# Danio rerio acss3 (Acyl-CoA synthetase short-chain family member 3, mitochondrial)

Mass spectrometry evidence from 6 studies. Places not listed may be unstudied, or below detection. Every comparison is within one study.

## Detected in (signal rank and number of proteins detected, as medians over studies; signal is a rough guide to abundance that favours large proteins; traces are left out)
• sperm — no. 1200 of 4700 (1 study)
• liver — no. 1800 of 5200 (1 study)
• ventricle — no. 1900 of 5000 (1 study)
• atrium — no. 2200 of 5300 (1 study)
• larval trunk — no. 4200 of 6800 (1 study)
• embryo — no. 4900 of 7700 (1 study)

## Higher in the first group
• zebrafish PAC2 embryonic cell line cultured cells | day 28 (late stationary phase) vs day 4 (early exponential phase) | 2.7-fold (n=3)